## Rattus norvegicus Ank1 Ankyrin 1 [D3Z9Z0]

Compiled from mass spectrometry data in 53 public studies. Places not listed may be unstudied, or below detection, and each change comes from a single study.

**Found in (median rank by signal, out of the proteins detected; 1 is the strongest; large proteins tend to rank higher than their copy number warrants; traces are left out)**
blood  #8 of 1400 (1 study)
cerebrospinal fluid  #110 of 990 (1 study)
cerebellum molecular layer  #320 of 5100 (1 study)
right atrium  #380 of 5700 (1 study)
left atrium  #420 of 5600 (1 study)
cerebellar white matter  #530 of 4900 (1 study)
primitive heart tube  #700 of 7100 (1 study)
left ventricle  #620 of 5400 (1 study)
right ventricle  #650 of 5300 (1 study)
neurointermediate lobe of pituitary  #860 of 7400 (2 studies, 840 to 880)
heart primordium  #940 of 7200 (1 study)
lung  #1100 of 7600 (2 studies, 360 to 1800)
spinal cord  #1100 of 6700 (2 studies, 540 to 1600)
cochlea  #630 of 2000 (1 study)
heart left ventricle  #900 of 3300 (4 studies, 640 to 1200)
heart  #1100 of 4300 (8 studies, middle half 950 to 1200)
spermatids  #1100 of 4200 (1 study)
spermatocytes  #1300 of 4300 (1 study)
spinal dorsal horn  #850 of 1700 (1 study)
medial prefrontal cortex  #1400 of 4500 (1 study)
trigeminal ganglion  #1500 of 4800 (1 study)
brain  #1500 of 3600 (4 studies, 1400 to 2200)
skeletal muscle  #1600 of 3400 (1 study)
liver  #1800 of 4100 (5 studies, 1600 to 2800)
nucleus accumbens  #2300 of 5900 (2 studies, 2100 to 2400)
testis  #2200 of 5600 (1 study)
frontal cortex  #2300 of 5800 (2 studies)
hippocampus  #2100 of 4400 (7 studies, 1400 to 3800)
medial amygdala  #2600 of 4500 (1 study)
cerebral cortex  #2600 of 3900 (1 study)
prostate  #2500 of 3900 (1 study)
glomerulus  #3700 of 6200 (1 study)
kidney  #5000 of 7300 (3 studies, 2800 to 5500)

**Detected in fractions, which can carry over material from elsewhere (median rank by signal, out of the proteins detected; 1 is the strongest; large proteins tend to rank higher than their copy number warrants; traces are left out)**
right ventricle, mitochondria  #48 of 2500 (1 study)
frontal cortex, synaptosomes  #1800 of 6700 (1 study)

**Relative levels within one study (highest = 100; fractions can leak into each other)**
lung 100, skeletal muscle 17, testis 11, kidney 7

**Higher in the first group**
4 h after 13.5 min ischemia-reperfusion vs early time point, without preconditioning — left ventricular myocardium of adult male Sprague-Dawley rats — 1.8-fold (n=8)
3 h after oleic acid vs before treatment — lung tissue of rats — 1.8-fold (n=3)

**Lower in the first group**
Tbx18 transduction vs GFP transduction — neonatal rat ventricular myocytes in culture — 1.3-fold (n=5)

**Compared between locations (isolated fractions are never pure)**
synaptic vesicle fraction vs synaptosome fraction — Rattus norvegicus brain — 5.9-fold lower (n=3)
defect callus with scaffold vs contralateral bone, non-diabetic rats, 21 days — femoral bone tissue of rats — 1.5-fold lower (n=4)
defect callus with scaffold vs contralateral bone, diabetic rats, 21 days — femoral bone tissue of rats — 1.9-fold lower (n=4)
lung vs kidney — Rattus norvegicus — 12-fold higher (n=4)
right atrium vs right ventricle — heart tissue of rats — 1.7-fold higher (n=3)
leg muscle vs kidney — Rattus norvegicus — 2.4-fold higher (n=4)